# aca1 – N-acetyltransferase aca1, Schizosaccharomyces pombe

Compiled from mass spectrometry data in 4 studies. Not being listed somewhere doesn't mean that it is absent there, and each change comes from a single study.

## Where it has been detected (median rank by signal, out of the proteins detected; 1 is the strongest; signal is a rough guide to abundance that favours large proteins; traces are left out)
  cultured cells [rank 1200 of 3600 (1 study)]

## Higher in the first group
  fission yeast p41-nmt1:slp1 cells grown in EMM; thiamine (3 h, slp1 repression) vs no thiamine (3 h): 1.6× (n=4)
  culture medium of Schizosaccharomyces pombe cells grown in defined synthetic medium for 12 h; phosphate starvation for 12 h vs phosphate-replete medium: 4.7× (n=3)

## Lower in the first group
  Schizosaccharomyces pombe whole-cell lysates; phosphate-free medium for 8 h vs before starvation: 1.6×
  Schizosaccharomyces pombe whole-cell lysates; phosphate-free medium for 12 h vs before starvation: 1.5×